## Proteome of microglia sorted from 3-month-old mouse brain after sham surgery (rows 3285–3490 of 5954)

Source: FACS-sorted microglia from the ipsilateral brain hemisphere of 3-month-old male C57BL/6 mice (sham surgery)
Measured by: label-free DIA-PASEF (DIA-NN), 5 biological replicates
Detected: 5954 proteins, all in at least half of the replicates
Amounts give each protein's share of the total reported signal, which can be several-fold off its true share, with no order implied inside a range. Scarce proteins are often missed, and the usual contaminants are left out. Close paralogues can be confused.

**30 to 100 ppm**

| gene | protein id |
| --- | --- |
| Aatf | Q9JKX4 |
| Abcf1 | Q6P542 |
| Abhd15 | Q5F2F2 |
| Acat2 | Q8CAY6 |
| Actr10 | Q9QZB7 |
| Ada | P03958 |
| Adsl | P54822 |
| Ago1 | Q8CJG1 |
| Akap10 | O88845 |
| Akna | Q80VW7 |
| Akt1 | P31750 |
| Ankrd17 | Q99NH0 |
| Appl1 | Q8K3H0 |
| Arid2 | E9Q7E2 |
| Arl2 | Q9D0J4 |
| Arl5a | Q80ZU0 |
| Arl6ip4 | Q9JM93 |
| Armh3 | Q6PD19 |
| Arpc1a | Q9R0Q6 |
| Arpp19 | P56212 |
| Arr3 | Q9EQP6 |
| Atg5 | Q99J83 |
| Atp7a | Q64430 |
| Babam2 | Q8K3W0 |
| Bckdk | O55028 |
| Bloc1s5 | Q8R015 |
| Capns2 | Q9D7J7 |
| Casp6 | O08738 |
| Ccdc25 | Q78PG9 |
| Ccnd1 | P25322 |
| Cd300a | Q6SJQ0 |
| Cfap20 | Q8BTU1 |
| Clic4 | Q9QYB1 |
| Clu | Q06890 |
| Clybl | Q8R4N0 |
| Csrp1 | P97315 |
| Ctr9 | Q62018 |
| Cyp20a1 | Q8BKE6 |
| Dapp1 | Q9QXT1 |
| Ddx41 | Q91VN6 |
| Dhx38 | Q80X98 |
| Dnaja3 | Q99M87 |
| Dnaja4 | Q9JMC3 |
| Dnajb4 | Q9D832 |
| Dock1 | Q8BUR4 |
| Echdc1 | Q9D9V3 |
| Eif2ak2 | Q03963 |
| Eif4e2 | Q8BMB3 |
| Eif4enif1 | Q9EST3 |
| Eif5b | Q05D44 |
| Eloa | Q8CB77 |
| Emc3 | Q99KI3 |
| Epb41l3 | Q9WV92 |
| Erf | P70459 |
| Exoc3 | Q6KAR6 |
| Fbxo4 | Q8CHQ0 |
| Fes | P16879 |
| Flnc | Q8VHX6 |
| Fn3krp | Q8K274 |
| Fto | Q8BGW1 |
| Gab2 | Q9Z1S8 |
| Gabpb1 | Q00420 |
| Galnt12 | Q8BGT9 |
| Galnt7 | Q80VA0 |
| Gatad1 | Q920S3 |
| Gcc2 | Q8CHG3 |
| Gmeb1 | Q9JL60 |
| Gmppa | Q922H4 |
| Gorasp1 | Q91X51 |
| Gps2 | Q921N8 |
| Grap | Q9CX99 |
| Grk2 | Q99MK8 |
| Gstz1 | Q9WVL0 |
| Gtf3c2 | Q8BL74 |
| Gtpbp4 | Q99ME9 |
| Gxylt1 | Q3UHH8 |
| Haao | Q78JT3 |
| Hltf | Q6PCN7 |
| Igfbp7 | Q61581 |
| Il13ra1 | O09030 |
| Isca1 | Q9D924 |
| Itpr3 | P70227 |
| Ivns1abp | Q920Q8 |
| Kdm2a | P59997 |
| Kif1c | O35071 |
| Klc2 | O88448 |
| Klc4 | Q9DBS5 |
| Larp7 | Q05CL8 |
| Letmd1 | Q924L1 |
| Lrg1 | Q91XL1 |
| Matk | P41242 |
| Mcmbp | Q8R3C0 |
| Mdc1 | Q5PSV9 |
| Med1 | Q925J9 |
| Med18 | Q9CZ82 |
| Mgat4a | Q812G0 |
| Mgll | O35678 |
| Mgmt | P26187 |
| Micos10 | Q7TNS2 |
| Mlx | O08609 |
| Mmtag2 | Q99LX5 |
| Mocs2 | Q9Z224 |
| Mospd2 | Q9CWP6 |
| Mpc1 | P63030 |
| Mrpl14 | Q9D1I6 |
| Mrpl38 | Q8K2M0 |
| Mrpl40 | Q9Z2Q5 |
| Mrpl44 | Q9CY73 |
| Mrps22 | Q9CXW2 |
| Mtcp1 | Q60945 |
| Mthfd2 | P18155 |
| Mvb12a | Q78HU3 |
| Mvp | Q9EQK5 |
| Ncam1 | P13595 |
| Ndufv3 | Q3U422 |
| Nfic | P70255 |
| Ngp | O08692 |
| Niban2 | Q8R1F1 |
| Nmnat1 | Q9EPA7 |
| Nubp1 | Q9R060 |
| Nup42 | Q8CIC2 |
| Nvl | Q9DBY8 |
| Orai1 | Q8BWG9 |
| Otulin | Q3UCV8 |
| P2ry13 | Q9D8I2 |
| Pam16 | Q9CQV1 |
| Paxbp1 | P58501 |
| Pcmtd1 | P59913 |
| Pfkfb3 | A2AUP1 |
| Pggt1b | Q8BUY9 |
| Pgm5 | Q8BZF8 |
| Phf20l1 | Q8CCJ9 |
| Phykpl | Q8R1K4 |
| Pnpla7 | A2AJ88 |
| Poglut3 | G5E897 |
| Prkrip1 | Q9CWV6 |
| Prpf38a | Q4FK66 |
| Prpf38b | Q80SY5 |
| Prune1 | Q8BIW1 |
| Ptpn23 | Q6PB44 |
| Pum3 | Q8BKS9 |
| Pus1 | Q9WU56 |
| Pym1 | Q8CHP5 |
| Q9D937 | Q9D937 |
| Rab3gap2 | Q8BMG7 |
| Rabif | Q91X96 |
| Ranbp10 | Q6VN19 |
| Rasa3 | Q60790 |
| Rbck1 | Q9WUB0 |
| Rbm33 | Q9CXK9 |
| Rbm4b | Q8VE92 |
| Rcor3 | Q6PGA0 |
| Rfk | Q8CFV9 |
| Rock1 | P70335 |
| Rpa1 | Q8VEE4 |
| Rpa2 | Q62193 |
| Rrp1 | P56183 |
| Rrp1b | Q91YK2 |
| Rrp7a | Q9D1C9 |
| Rsrp1 | Q3UC65 |
| Sall2 | Q9QX96 |
| Scamp5 | Q9JKD3 |
| Scfd2 | Q8BTY8 |
| Scrib | Q80U72 |
| Scrn3 | Q3TMH2 |
| Sde2 | Q8K1J5 |
| Serhl | Q9EPB5 |
| Serpinh1 | P19324 |
| Setd1a | E9PYH6 |
| Sfxn5 | Q925N0 |
| Sirt7 | Q8BKJ9 |
| Slc25a20 | Q9Z2Z6 |
| Slc7a8 | Q9QXW9 |
| Slk | O54988 |
| Snapin | Q9Z266 |
| Stambp | Q9CQ26 |
| Suox | Q8R086 |
| Surf6 | P70279 |
| Svip | Q3UZP4 |
| Taf5 | Q8C092 |
| Tbc1d22a | Q8R5A6 |
| Tbl2 | Q9R099 |
| Tjp2 | Q9Z0U1 |
| Tlr9 | Q9EQU3 |
| Tmem192 | Q9CXT7 |
| Tnpo3 | Q6P2B1 |
| Trappc1 | Q5NCF2 |
| Trmt1l | A2RSY6 |
| Ttc4 | Q8R3H9 |
| Ttll12 | Q3UDE2 |
| Tubgcp2 | Q921G8 |
| Ubap1 | Q8BH48 |
| Ubash3b | Q8BGG7 |
| Ubr4 | A2AN08 |
| Ubxn6 | Q99PL6 |
| Upf2 | A2AT37 |
| Uqcc1 | Q9CWU6 |
| Vps13c | Q8BX70 |
| Vti1a | O89116 |
| Wdfy4 | E9Q2M9 |
| Wdr44 | Q6NVE8 |
| Wdr83 | Q9DAJ4 |
| Zfp91 | Q62511 |
| Zhx2 | Q8C0C0 |
| Znf706 | Q9D115 |
| Znfx1 | Q8R151 |